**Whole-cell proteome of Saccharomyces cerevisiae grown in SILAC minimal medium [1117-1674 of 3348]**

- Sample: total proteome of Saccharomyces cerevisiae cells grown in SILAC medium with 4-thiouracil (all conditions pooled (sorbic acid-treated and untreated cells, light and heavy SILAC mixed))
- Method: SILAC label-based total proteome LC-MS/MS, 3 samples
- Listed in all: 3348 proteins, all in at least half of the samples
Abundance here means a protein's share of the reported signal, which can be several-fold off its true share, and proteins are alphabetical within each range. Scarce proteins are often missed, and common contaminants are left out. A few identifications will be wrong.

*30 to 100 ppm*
- ACP1 (Acyl carrier protein, mitochondrial)
- ADH5 (Alcohol dehydrogenase 5)
- AOS1 (DNA damage tolerance protein RHC31)
- APD1 (Actin patches distal protein 1)
- ARL1 (ADP-ribosylation factor-like protein 1)
- ASF1 (Histone chaperone ASF1)
- CCC1 (Protein CCC1)
- CDC11 (Cell division control protein 11)
- CDC42 (Cell division control protein 42)
- CDC53 (Cell division control protein 53)
- CIR1 (Probable electron transfer flavoprotein subunit beta)
- COQ5 (2-methoxy-6-polyprenyl-1,4-benzoquinol methylase, mitochondrial)
- COX2 (Cytochrome c oxidase subunit 2)
- CYT1 (Cytochrome c1, heme protein, mitochondrial)
- DAP2 (Dipeptidyl aminopeptidase B)
- DCP2 (m7GpppN-mRNA hydrolase)
- DIM1 (Dimethyladenosine transferase)
- DLD2 (D-2-hydroxyglutarate--pyruvate transhydrogenase DLD2)
- DNF2 (Phospholipid-transporting ATPase DNF2)
- DRE2 (Fe-S cluster assembly protein DRE2)
- DRS1 (ATP-dependent RNA helicase DRS1)
- DRS2 (Phospholipid-transporting ATPase DRS2)
- DSK2 (Ubiquitin domain-containing protein DSK2)
- DUS3 (tRNA-dihydrouridine(47) synthase [NAD(P)(+)])
- DUT1 (Deoxyuridine 5'-triphosphate nucleotidohydrolase)
- EBP2 (rRNA-processing protein EBP2)
- ECM32 (Putative ATP-dependent RNA helicase ECM32)
- ELP2 (Elongator complex protein 2)
- ELP3 (Elongator complex protein 3)
- EMW1 (Essential for maintenance of the cell wall protein 1)
- ERG5 (C-22 sterol desaturase ERG5)
- ERG8 (Phosphomevalonate kinase)
- ERV25 (Endoplasmic reticulum vesicle protein 25)
- ESF1 (Pre-rRNA-processing protein ESF1)
- FMP52 (Protein FMP52, mitochondrial)
- FRA1 (Putative Xaa-Pro aminopeptidase FRA1)
- FTR1 (Plasma membrane iron permease)
- GAA1 (GPI transamidase component GAA1)
- GCD14 (tRNA (adenine(58)-N(1))-methyltransferase catalytic subunit TRM61)
- GCD2 (Translation initiation factor eIF2B subunit delta)
- GCD7 (Translation initiation factor eIF2B subunit beta)
- GDH2 (NAD-specific glutamate dehydrogenase)
- GET2 (Golgi to ER traffic protein 2)
- GGA1 (ADP-ribosylation factor-binding protein GGA1)
- GIM3 (Prefoldin subunit 4)
- GIN4 (Serine/threonine-protein kinase GIN4)
- GLO1 (Glyoxalase I)
- GPH1 (Glycogen phosphorylase)
- GRX5 (Monothiol glutaredoxin-5, mitochondrial)
- GUP1 (Membrane-bound O-acyltransferase GUP1)
- HAP1 (Heme-responsive zinc finger transcription factor HAP1)
- HEM3 (Porphobilinogen deaminase)
- HOC1 (Putative glycosyltransferase HOC1)
- HSP42 (Heat shock protein 42)
- HUA2 (Protein HUA2)
- HXT2 (High-affinity glucose transporter HXT2)
- IMP4 (U3 small nucleolar ribonucleoprotein protein IMP4)
- INO80 (Chromatin-remodeling ATPase INO80)
- KAP104 (Importin subunit beta-2)
- KEL3 (Kelch repeat-containing protein 3)
- KRE5 (Killer toxin-resistance protein 5)
- KRI1 (Protein KRI1)
- LAA1 (AP-1 accessory protein LAA1)
- LSB3 (LAS seventeen-binding protein 3)
- LSM12 (Protein LSM12)
- MCA1 (Metacaspase-1)
- MCM2 (DNA replication licensing factor MCM2)
- MCM4 (DNA replication licensing factor MCM4)
- MDH2 (Malate dehydrogenase, cytoplasmic)
- MET14 (Adenylyl-sulfate kinase)
- MMS2 (Ubiquitin-conjugating enzyme variant MMS2)
- MSC1 (Meiotic sister chromatid recombination protein 1)
- MSC7 (Putative aldehyde dehydrogenase-like protein YHR039C)
- MYO1 (Myosin-1)
- MYO3 (Myosin-3)
- MYO4 (Myosin-4)
- NAB2 (Nuclear polyadenylated RNA-binding protein NAB2)
- NAB3 (Nuclear polyadenylated RNA-binding protein 3)
- NAS6 (Probable 26S proteasome regulatory subunit p28)
- NCA2 (Nuclear control of ATPase protein 2)
- NFS1 (Cysteine desulfurase, mitochondrial)
- NMT1 (Glycylpeptide N-tetradecanoyltransferase)
- NOP4 (Nucleolar protein 4)
- NPA3 (GPN-loop GTPase 1)
- NSA2 (Ribosome biogenesis protein NSA2)
- NUP116 (Nucleoporin NUP116/NSP116)
- PAC10 (Prefoldin subunit 3)
- PDS5 (Sister chromatid cohesion protein PDS5)
- PFF1 (Vacuolar membrane protease)
- PIC2 (Mitochondrial phosphate carrier protein 2)
- PMU1 (Probable phosphoglycerate mutase PMU1)
- PNO1 (Pre-rRNA-processing protein PNO1)
- PPZ1 (Serine/threonine-protein phosphatase PP-Z1)
- PSG1 (PMA1 stabilization in the Golgi protein 1)
- PTC3 (Protein phosphatase 2C homolog 3)
- RAS1 (Ras-like protein 1)
- RCK2 (Serine/threonine-protein kinase RCK2)
- REE1 (Regulation of enolase protein 1)
- RER1 (Protein RER1)
- RFC2 (Replication factor C subunit 2)
- RIA1 (Ribosome assembly protein 1)
- RIP1 (Cytochrome b-c1 complex subunit Rieske, mitochondrial)
- RIX1 (Pre-rRNA-processing protein RIX1)
- RLP24 (Ribosome biogenesis protein RLP24)
- ROT2 (Glucosidase 2 subunit alpha)
- RPA34 (DNA-directed RNA polymerase I subunit RPA34)
- RPA43 (DNA-directed RNA polymerase I subunit RPA43)
- RPB5 (DNA-directed RNA polymerases I, II, and III subunit RPABC1)
- RPC10 (DNA-directed RNA polymerases I, II, and III subunit RPABC4)
- RPL37B (Large ribosomal subunit protein eL37B)
- RPN13 (26S proteasome regulatory subunit RPN13)
- RPO26 (DNA-directed RNA polymerases I, II, and III subunit RPABC2)
- RPO41 (DNA-directed RNA polymerase, mitochondrial)
- RRP3 (ATP-dependent rRNA helicase RRP3)
- RTC3 (Restriction of telomere capping protein 3)
- RTT10 (tRNA (34-2'-O)-methyltransferase regulator RTT10)
- SAM3 (S-adenosylmethionine permease SAM3)
- SAP185 (SIT4-associating protein SAP185)
- SAP190 (SIT4-associating protein SAP190)
- SAS10 (Something about silencing protein 10)
- SCS7 (Ceramide very long chain fatty acid hydroxylase SCS7)
- SDS22 (Protein phosphatase 1 regulatory subunit SDS22)
- SEC66 (Translocation protein SEC66)
- SEG1 (Eisosome protein SEG1)
- SEH1 (Nucleoporin SEH1)
- SER2 (Phosphoserine phosphatase)
- SFH5 (Phosphatidylinositol transfer protein SFH5)
- SHS1 (Seventh homolog of septin 1)
- SLY1 (Protein SLY1)
- SMC3 (Structural maintenance of chromosomes protein 3)
- SMI1 (Cell wall assembly regulator SMI1)
- SNC2 (Synaptobrevin homolog 2)
- SNF1 (Carbon catabolite-derepressing protein kinase)
- SOL2 (6-phosphogluconolactonase-like protein 2)
- SPE2 (S-adenosylmethionine decarboxylase proenzyme)
- SPN1 (Transcription factor SPN1)
- SRS2 (ATP-dependent DNA helicase SRS2)
- SSE2 (Heat shock protein homolog SSE2)
- STE2 (Pheromone alpha factor receptor)
- SUR7 (Protein SUR7)
- SYP1 (Suppressor of yeast profilin deletion)
- TAF14 (Transcription initiation factor TFIID subunit 14)
- TAN1 (tRNA acetyltransferase TAN1)
- TAT1 (Valine/tyrosine/tryptophan amino-acid permease 1)
- TFS1 (Carboxypeptidase Y inhibitor)
- TIF4632 (Eukaryotic initiation factor 4F subunit p130)
- TIM23 (Mitochondrial import inner membrane translocase subunit TIM23)
- TMA22 (Translation machinery-associated protein 22)
- TOH1 (Probable circularly permuted 1,3-beta-glucanase YJL171C)
- TOM20 (Mitochondrial import receptor subunit TOM20)
- TOR1 (Serine/threonine-protein kinase TOR1)
- TPM2 (Tropomyosin-2)
- TRM5 (tRNA (guanine(37)-N(1))-methyltransferase)
- TRM7 (tRNA (cytidine(32)/guanosine(34)-2'-O)-methyltransferase)
- TRM732 (tRNA (32-2'-O)-methyltransferase regulator TRM732)
- TRM8 (tRNA (guanine-N(7)-)-methyltransferase)
- TRS130 (Trafficking protein particle complex II-specific subunit 130)
- TSR1 (Ribosome biogenesis protein TSR1)
- TVP18 (Golgi apparatus membrane protein TVP18)
- UBP3 (Ubiquitin carboxyl-terminal hydrolase 3)
- URB2 (Nucleolar pre-ribosomal-associated protein 2)
- UTP13 (U3 small nucleolar RNA-associated protein 13)
- UTP14 (U3 small nucleolar RNA-associated protein 14)
- UTP15 (U3 small nucleolar RNA-associated protein 15)
- VCX1 (Vacuolar calcium ion transporter)
- VSB1 (Vacuolar basic amino acid transporter VSB1)
- VTC1 (Vacuolar transporter chaperone complex subunit 1)
- WWM1 (WW domain-containing protein WWM1)
- YET3 (Endoplasmic reticulum transmembrane protein 3)
- YGR266W (Uncharacterized protein YGR266W)
- YJU3 (Monoglyceride lipase)
- YLR419W (Putative ATP-dependent RNA helicase YLR419W)
- YME1 (Mitochondrial inner membrane i-AAA protease supercomplex subunit YME1)
- YNL108C (Uncharacterized protein YNL108C)
- YNL115C (Uncharacterized vacuolar membrane protein YNL115C)
- YNL208W (Uncharacterized protein YNL208W)
- YOR1 (Oligomycin resistance ATP-dependent permease YOR1)
- YOR283W (Broad-specificity phosphatase YOR283W)
- YPR063C (Uncharacterized protein YPR063C)
- YPR114W (Uncharacterized TLC domain-containing protein YPR114W)
- YTA7 (ATPase histone chaperone YTA7)

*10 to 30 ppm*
- ACB1 (Acyl-CoA-binding protein)
- ACH1 (Acetyl-CoA hydrolase)
- ADE8 (Phosphoribosylglycinamide formyltransferase)
- ADR1 (Regulatory protein ADR1)
- AFG2 (ATPase family gene 2 protein)
- AGP1 (General amino acid permease AGP1)
- AIM17 (Probable oxidoreductase AIM17)
- AIM21 (Altered inheritance of mitochondria protein 21)
- AIM29 (Altered inheritance rate of mitochondria protein 29)
- AIM6 (Altered inheritance of mitochondria protein 6)
- AKR1 (Palmitoyltransferase AKR1)
- ALD2 (Aldehyde dehydrogenase [NAD(P)+] 1)
- ALG12 (Dol-P-Man:Man(7)GlcNAc(2)-PP-Dol alpha-1,6-mannosyltransferase)
- ALG2 (Alpha-1,3/1,6-mannosyltransferase ALG2)
- AMD1 (AMP deaminase)
- APE4 (Aspartyl aminopeptidase 4)
- APL4 (AP-1 complex subunit gamma-1)
- APL6 (AP-3 complex subunit beta)
- ARE2 (Sterol O-acyltransferase 2)
- ARP5 (Actin-related protein 5)
- ARP8 (Actin-like protein ARP8)
- ARP9 (Actin-like protein ARP9)
- ATG27 (Autophagy-related protein 27)
- ATG42 (Vacuolar serine-type carboxypeptidase ATG42)
- ATO3 (Ammonia transport outward protein 3)
- ATP15 (ATP synthase subunit epsilon, mitochondrial)
- ATP16 (ATP synthase subunit delta, mitochondrial)
- ATP17 (ATP synthase subunit f, mitochondrial)
- ATP20 (ATP synthase subunit g, mitochondrial)
- BDF1 (Bromodomain-containing factor 1)
- BFR2 (Protein BFR2)
- BNA5 (Kynureninase)
- BNA6 (Nicotinate-nucleotide pyrophosphorylase [carboxylating])
- BOI2 (BEM1-interacting protein 2)
- BPT1 (Bile pigment transporter 1)
- BRE5 (UBP3-associated protein BRE5)
- BRO1 (Vacuolar-sorting protein BRO1)
- BRR2 (Pre-mRNA-splicing helicase BRR2)
- CAB1 (Pantothenate kinase CAB1)
- CAB4 (Phosphopantetheine adenylyltransferase)
- CAF16 (CCR4-associated factor 16)
- CBF1 (Centromere-binding protein 1)
- CCR4 (CCR4-Not complex 3'-5'-exoribonuclease subunit Ccr4)
- CDC21 (Thymidylate synthase)
- CGI121 (EKC/KEOPS complex subunit CGI121)
- CHS1 (Chitin synthase 1)
- CIK1 (Spindle pole body-associated protein CIK1)
- CIR2 (Probable electron transfer flavoprotein-ubiquinone oxidoreductase, mitochondrial)
- CKB1 (Casein kinase II subunit beta)
- CKB2 (Casein kinase II subunit beta')
- CKS1 (Cyclin-dependent kinases regulatory subunit)
- CLC1 (Clathrin light chain)
- CMP2 (Serine/threonine-protein phosphatase 2B catalytic subunit A2)
- CNB1 (Calcineurin subunit B)
- CNM67 (Chaotic nuclear migration protein 67)
- COG8 (Conserved oligomeric Golgi complex subunit 8)
- COT1 (Vacuolar zinc transporter COT1)
- COX15 (Heme A synthase COX15)
- COX4 (Cytochrome c oxidase subunit 4, mitochondrial)
- CSL4 (Exosome complex component CSL4)
- CTF4 (DNA polymerase alpha-binding protein)
- CTS1 (Endochitinase)
- CTT1 (Catalase T)
- CUE1 (Coupling of ubiquitin conjugation to ER degradation protein 1)
- CWH43 (Protein CWH43)
- CYM1 (Presequence protease, mitochondrial)
- CYR1 (Adenylate cyclase)
- DCK1 (DOCK-like protein 1)
- DET1 (Broad-range acid phosphatase DET1)
- DFM1 (DER1-like family member protein 1)
- DIP5 (Dicarboxylic amino acid permease)
- DJP1 (DnaJ-like protein 1)
- DOA1 (Protein DOA1)
- DOG2/DOG1 (2-deoxyglucose-6-phosphate phosphatase 2)
- DOM34 (Protein DOM34)
- DOT5 (Peroxiredoxin DOT5)
- DPH2 (2-(3-amino-3-carboxypropyl)histidine synthase subunit 2)
- DSE4 (Glucan endo-1,3-beta-D-glucosidase 1)
- DST1 (Transcription elongation factor S-II)
- DUG2 (Probable di- and tripeptidase DUG2)
- DYN2 (Dynein light chain 1, cytoplasmic)
- ECM21 (Protein ECM21)
- EDC3 (Enhancer of mRNA-decapping protein 3)
- EMC4 (ER membrane protein complex subunit 4)
- EMC5 (ER membrane protein complex subunit 5)
- EMG1 (Ribosomal RNA small subunit methyltransferase NEP1)
- END3 (Actin cytoskeleton-regulatory complex protein END3)
- ENP2 (Ribosome biogenesis protein ENP2)
- ENT1 (Epsin-1)
- ERG24 (Delta(14)-sterol reductase ERG24)
- ERV14 (ER-derived vesicles protein ERV14)
- EUG1 (Protein disulfide-isomerase EUG1)
- EXP1 (ER export of PMA1 protein 1)
- FET5 (Iron transport multicopper oxidase FET5)
- FMP27 (Protein FMP27, mitochondrial)
- FMP41 (Oxaloacetate tautomerase FMP41, mitochondrial)
- FSH3 (Family of serine hydrolases 3)
- GAD1 (Glutamate decarboxylase)
- GCN3 (Translation initiation factor eIF2B subunit alpha)
- GDT1 (Divalent cation/proton antiporter GDT1)
- GET1 (Golgi to ER traffic protein 1)
- GIM5 (Prefoldin subunit 5)
- GIP3 (GLC7-interacting protein 3)
- GLE2 (mRNA export factor GLE2)
- GNA1 (Glucosamine 6-phosphate N-acetyltransferase)
- GOS1 (Golgi SNAP receptor complex member 1)
- GPI13 (GPI ethanolamine phosphate transferase 3)
- GPI16 (GPI transamidase component GPI16)
- GRH1 (GRASP65 homolog protein 1)
- GRX3 (Monothiol glutaredoxin-3)
- GRX4 (Monothiol glutaredoxin-4)
- GSC2 (1,3-beta-glucan synthase component GSC2)
- GSH1 (Glutamate--cysteine ligase)
- GSY2 (Glycogen [starch] synthase isoform 2)
- GTT1 (Glutathione S-transferase 1)
- GUT2 (Glycerol-3-phosphate dehydrogenase, mitochondrial)
- GYL1 (Probable GTPase-activating protein GYL1)
- HAT2 (Histone acetyltransferase type B subunit 2)
- HCA4 (ATP-dependent RNA helicase HCA4)
- HEM12 (Uroporphyrinogen decarboxylase)
- HFD1 (Fatty aldehyde dehydrogenase HFD1)
- HHO1 (Histone H1)
- HMG2 (3-hydroxy-3-methylglutaryl-coenzyme A reductase 2)
- HRR25 (Casein kinase I homolog HRR25)
- HSP150 (Cell wall mannoprotein HSP150)
- HTZ1 (Histone H2A.Z)
- IMD2 (Inosine-5'-monophosphate dehydrogenase 2)
- IRA1 (Inhibitory regulator protein IRA1)
- IRR1 (Cohesin subunit SCC3)
- ISD11 (Protein ISD11)
- KEL1 (Kelch repeat-containing protein 1)
- KEX2 (Kexin)
- KIN1 (Serine/threonine protein kinase KIN1)
- KIN2 (Serine/threonine-protein kinase KIN2)
- KTR4 (Probable mannosyltransferase KTR4)
- LAC1 (Ceramide synthase LAC1)
- LAG1 (Ceramide synthase LAG1)
- LEC1 (PX domain-containing protein LEC1)
- LEM3 (Phospholipid-transporting ATPase accessory subunit LEM3)
- LIP1 (Ceramide synthase subunit LIP1)
- LSM1 (LSM1-LSM7 complex subunit LSM1)
- LSM4 (LSM complex subunit LSM4)
- LSM6 (LSM complex subunit LSM6)
- LTP1 (Low molecular weight phosphotyrosine protein phosphatase)
- MAK11 (Protein MAK11)
- MAK16 (Protein MAK16)
- MAK5 (ATP-dependent RNA helicase MAK5)
- MAS2 (Mitochondrial-processing peptidase subunit alpha)
- MCD4 (GPI ethanolamine phosphate transferase 1)
- MCM5 (Minichromosome maintenance protein 5)
- MCY1 (Putative mitochondrial cysteine synthase)
- MDJ1 (DnaJ homolog 1, mitochondrial)
- MDS3 (Negative regulator of sporulation MDS3)
- MET1 (Uroporphyrinogen-III C-methyltransferase)
- MET12 (Methylenetetrahydrofolate reductase 1)
- MET7 (Folylpolyglutamate synthase)
- MGM1 (Dynamin-like GTPase MGM1, mitochondrial)
- MIA40 (Mitochondrial intermembrane space import and assembly protein 40)
- MIC10 (MICOS complex subunit MIC10)
- MIC26 (MICOS subunit MIC26)
- MIC60 (MICOS complex subunit MIC60)
- MKT1 (Post-transcriptional regulator MKT1)
- MLP2 (Protein MLP2)
- MNN1 (Alpha-1,3-mannosyltransferase MNN1)
- MNN10 (Probable alpha-1,6-mannosyltransferase MNN10)
- MON2 (Protein MON2)
- MOT1 (TATA-binding protein-associated factor MOT1)
- MPD2 (Protein disulfide isomerase MPD2)
- MPH1 (ATP-dependent DNA helicase MPH1)
- MPP10 (U3 small nucleolar RNA-associated protein MPP10)
- MRN1 (RNA-binding protein MRN1)
- MRS6 (Rab proteins geranylgeranyltransferase component A)
- MSC6 (Meiotic sister-chromatid recombination protein 6, mitochondrial)
- MSH2 (DNA mismatch repair protein MSH2)
- MSH6 (DNA mismatch repair protein MSH6)
- MUP1 (High-affinity methionine permease)
- NAT5 (N-alpha-acetyltransferase NAT5)
- NDC1 (Nucleoporin NDC1)
- NFU1 (NifU-like protein, mitochondrial)
- NMD5 (Nonsense-mediated mRNA decay protein 5)
- NNT1 (Protein N-terminal and lysine N-methyltransferase EFM7)
- NOB1 (20S-pre-rRNA D-site endonuclease NOB1)
- NOC3 (Nucleolar complex-associated protein 3)
- NOP15 (Ribosome biogenesis protein 15)
- NOP6 (Nucleolar protein 6)
- NOP8 (60S ribosome subunit biogenesis protein NOP8)
- NOP9 (Nucleolar protein 9)
- NOT3 (General negative regulator of transcription subunit 3)
- NPL4 (Nuclear protein localization protein 4)
- NPL6 (Chromatin structure-remodeling complex subunit RSC7)
- NPP1 (Ectonucleotide pyrophosphatase/phosphodiesterase 1)
- NTE1 (Lysophospholipase NTE1)
- NUP120 (Nucleoporin NUP120)
- NUP145 (Nucleoporin NUP145)
- NUP49 (Nucleoporin NUP49/NSP49)
- NUP57 (Nucleoporin NUP57)
- NUP82 (Nucleoporin NUP82)
- NUT1 (Mediator of RNA polymerase II transcription subunit 5)
- NVJ2 (Nucleus-vacuole junction protein 2)
- NYV1 (Vacuolar v-SNARE NYV1)
- OSH3 (Oxysterol-binding protein homolog 3)
- OST2 (Dolichyl-diphosphooligosaccharide--protein glycosyltransferase subunit OST2)
- OST3 (Dolichyl-diphosphooligosaccharide--protein glycosyltransferase subunit 3)
- PAF1 (RNA polymerase II-associated protein 1)
- PAM16 (Mitochondrial import inner membrane translocase subunit TIM16)
- PAM17 (Presequence translocated-associated motor subunit PAM17, mitochondrial)
- PAP1 (Poly(A) polymerase)
- PAT1 (Deadenylation-dependent mRNA-decapping factor PAT1)
- PBP1 (PAB1-binding protein 1)
- PCS60 (Oxalate--CoA ligase)
- PFD1 (Prefoldin subunit 1)
- PHO91 (Low-affinity phosphate transporter PHO91)
- PIK1 (Phosphatidylinositol 4-kinase PIK1)
- PLB1 (Lysophospholipase 1)
- PLP2 (Phosducin-like protein 2)
- PMT3 (Dolichyl-phosphate-mannose--protein mannosyltransferase 3)
- POL31 (DNA polymerase delta small subunit)
- POM33 (Pore membrane protein of 33 kDa)
- PRM15 (Phosphoribomutase)
- PRP39 (Pre-mRNA-processing factor 39)
- PRS4 (Ribose-phosphate pyrophosphokinase 4)
- PST1 (Cell wall mannoprotein PST1)
- PWP2 (Periodic tryptophan protein 2)
- QDR2 (Quinidine resistance protein 2)
- RBK1 (Ribokinase)
- RBL2 (Tubulin-specific chaperone A)
- RCF2 (Respiratory supercomplex factor 2, mitochondrial)
- RCL1 (rRNA processing protein RCL1)
- REH1 (Cytoplasmic 60S subunit biogenesis factor REH1)
- REP1 (Partitioning protein REP1)
- REP2 (Partitioning protein REP2)
- RFA3 (Replication factor A protein 3)
- RFC4 (Replication factor C subunit 4)
- RFC5 (Replication factor C subunit 5)
- RGR1 (Mediator of RNA polymerase II transcription subunit 14)
- RHO5 (GTP-binding protein RHO5)
- RIB1 (GTP cyclohydrolase-2)
- RIO2 (Serine/threonine-protein kinase RIO2)
- RIX7 (Ribosome biogenesis ATPase RIX7)
- RMT2 (Protein arginine N-methyltransferase 2)
- RPA12 (DNA-directed RNA polymerase I subunit RPA12)
- RPB11 (DNA-directed RNA polymerase II subunit RPB11)
- RPB3 (DNA-directed RNA polymerase II subunit RPB3)
- RPB4 (DNA-directed RNA polymerase II subunit RPB4)
- RPB7 (DNA-directed RNA polymerase II subunit RPB7)
- RPB9 (DNA-directed RNA polymerase II subunit RPB9)
- RPC82 (DNA-directed RNA polymerase III subunit RPC3)
- RPF2 (Ribosome biogenesis protein RPF2)
- RPL14B (Large ribosomal subunit protein eL14B)
- RPL22B (Large ribosomal subunit protein eL22B)
- RPL29 (Large ribosomal subunit protein eL29)
- RPL7B (Large ribosomal subunit protein uL30B)
- RPL9B (Large ribosomal subunit protein uL6B)
- RPS9A (Small ribosomal subunit protein uS4A)
- RRP1 (Ribosomal RNA-processing protein 1)
- RRP4 (Exosome complex component RRP4)
- RRP6 (Exosome complex exonuclease RRP6)
- RSC4 (Chromatin structure-remodeling complex subunit RSC4)
- RSC9 (Chromatin structure-remodeling complex subunit RSC9)
- RSE1 (Pre-mRNA-splicing factor RSE1)
- RTS1 (Serine/threonine-protein phosphatase 2A 56 kDa regulatory subunit delta isoform)
- SAP155 (SIT4-associating protein SAP155)
- SBH2 (Protein transport protein SBH2)
- SCD6 (Protein SCD6)
- SCJ1 (DnaJ-related protein SCJ1)
- SDA1 (Protein SDA1)
- SDS23 (Protein SDS23)
- SDS24 (Protein SDS24)
- SDT1 (Suppressor of disruption of TFIIS)
- SEC11 (Signal peptidase complex catalytic subunit SEC11)
- SEC22 (Protein transport protein SEC22)
- SEC3 (Exocyst complex component SEC3)
- SEC5 (Exocyst complex component SEC5)
- SEC62 (Translocation protein SEC62)
- SEC65 (Signal recognition particle subunit SEC65)
- SED4 (Putative guanine nucleotide-exchange factor SED4)
- SFT2 (Protein transport protein SFT2)
- SHR3 (Secretory component protein SHR3)
- SIT4 (Serine/threonine-protein phosphatase PP1-1)
- SLH1 (RQC trigger complex helicase SLH1)
- SMC1 (Structural maintenance of chromosomes protein 1)
- SMC2 (Structural maintenance of chromosomes protein 2)
- SNC1 (Synaptobrevin homolog 1)
- SNF2 (Transcription regulatory protein SNF2)
- SNU114 (Pre-mRNA-splicing factor SNU114)
- SPC2 (Signal peptidase complex subunit 2)
- SPT15 (TATA-box-binding protein)
- SPT7 (SAGA complex subunit SPT7)
- SQT1 (Ribosome assembly protein SQT1)
- SRP101 (Signal recognition particle receptor subunit alpha homolog)
- SRP14 (Signal recognition particle subunit SRP14)
- SRP21 (Signal recognition particle subunit SRP21)
- SRY1 (L-threo-3-hydroxyaspartate ammonia-lyase)
- SSA4 (Heat shock protein SSA4)
- SSF1 (Ribosome biogenesis protein SSF1)
- SSO1 (Protein SSO1)
- SSP120 (Protein SSP120)
- STE20 (Serine/threonine-protein kinase STE20)
- STV1 (V-type proton ATPase subunit a, Golgi isoform)
- SUM1 (Suppressor of mar1-1 protein)
- SVL3 (Styryl dye vacuolar localization protein 3)
- SWP1 (Dolichyl-diphosphooligosaccharide--protein glycosyltransferase subunit SWP1)
- SYF1 (Pre-mRNA-splicing factor SYF1)
- SYG1 (Protein SYG1)
- TAF5 (SAGA complex/transcription factor TFIID complex subunit TAF5)
- TAF6 (SAGA complex/transcription factor TFIID complex subunit TAF6)
- TAO3 (Cell morphogenesis protein PAG1)
- TFC8 (Transcription factor tau 60 kDa subunit)
- TFG1 (Transcription initiation factor IIF subunit alpha)
- THO1 (Protein THO1)
- TIM11 (ATP synthase subunit e, mitochondrial)
- TIM13 (Mitochondrial import inner membrane translocase subunit TIM13)
- TIM8 (Mitochondrial import inner membrane translocase subunit TIM8)
- TMA20 (Translation machinery-associated protein 20)
- TNA1 (High-affinity nicotinic acid transporter)
- TOM71 (Protein TOM71)
- TOS1 (Probable circularly permuted 1,3-beta-glucanase TOS1)
- TOS7 (Uncharacterized membrane protein TOS7)
- TPK1 (cAMP-dependent protein kinase type 1)
- TPO1 (Polyamine transporter 1)
- TPO3 (Polyamine transporter 3)
- TRM112 (Multifunctional methyltransferase subunit TRM112)
- TRM82 (tRNA (guanine-N(7)-)-methyltransferase non-catalytic subunit TRM82)
- TSR2 (Pre-rRNA-processing protein TSR2)
- TY1B-MR1 (Transposon Ty1-MR1 Gag-Pol polyprotein)
- TY1B-PR1 (Transposon Ty1-PR1 Gag-Pol polyprotein)
- TY2B-GR1 (Transposon Ty2-GR1 Gag-Pol polyprotein)
- TYR1 (Prephenate dehydrogenase [NADP(+)])
- TYW1 (S-adenosyl-L-methionine-dependent tRNA 4-demethylwyosine synthase)
- UBA2 (Ubiquitin-activating enzyme E1-like)
- UBC12 (NEDD8-conjugating enzyme UBC12)
- UBC13 (Ubiquitin-conjugating enzyme E2 13)
- UBC9 (SUMO-conjugating enzyme UBC9)
- UBP14 (Ubiquitin carboxyl-terminal hydrolase 14)
- URA8 (CTP synthase 2)
- URE2 (Transcriptional regulator URE2)
- UTP18 (U3 small nucleolar RNA-associated protein 18)
- UTP7 (U3 small nucleolar RNA-associated protein 7)
- UTP9 (U3 small nucleolar RNA-associated protein 9)
- UTR4 (Enolase-phosphatase E1)
- VAN1 (Mannan polymerase I complex VAN1 subunit)
- VID27 (Vacuolar import and degradation protein 27)
- VMA9 (V-type proton ATPase subunit e)
- VPS33 (Vacuolar protein sorting-associated protein 33)
- VRG4 (GDP-mannose transporter 1)
- XPT1 (Xanthine phosphoribosyltransferase 1)
- YBR053C (Uncharacterized protein YBR053C)
- YBR056W (Uncharacterized glycosyl hydrolase YBR056W)
- YBR096W (Probable thioesterase YBR096W)
- YBR137W (UPF0303 protein YBR137W)
- YCK1 (Casein kinase I homolog 1)
- YCR051W (Ankyrin repeat-containing protein YCR051W)
- YER134C (Putative magnesium-dependent phosphatase YER134C)
- YFH7 (ATP-dependent kinase YFH7)
- YGL039W (Putative uncharacterized oxidoreductase YGL039W)
- YGL140C (Uncharacterized membrane protein YGL140C)
- YGP1 (Protein YGP1)
- YGR017W (Uncharacterized protein YGR017W)
- YGR026W (Uncharacterized membrane protein YGR026W)
- YGR111W (Uncharacterized protein YGR111W)
- YIL108W (Putative zinc metalloproteinase YIL108W)
- YIM1 (Protein YIM1)
- YJR085C (TMEM14 protein homolog YJR085C)
- YKR070W (Mitochondrial hydrolase YKR070W)
- YLH47 (LETM1 domain-containing protein YLH47, mitochondrial)
- YMC1 (Mitochondrial glycine transporter YMC1)
- YML131W (Uncharacterized membrane protein YML131W)
- YMR074C (Uncharacterized protein YMR074C)
- YMR178W (Uncharacterized protein YMR178W)
- YMR196W (Uncharacterized protein YMR196W)
- YMR295C (Uncharacterized protein YMR295C)
- YPK9 (Vacuolar cation-transporting ATPase YPK9)
- YPQ1 (Vacuolar lysine transporter YPQ1)
- YPR172W (Pyridoxamine 5'-phosphate oxidase homolog)
- YPT6 (GTP-binding protein YPT6)
- YRB2 (Ran-specific GTPase-activating protein 2)
- YVH1 (Tyrosine-protein phosphatase YVH1)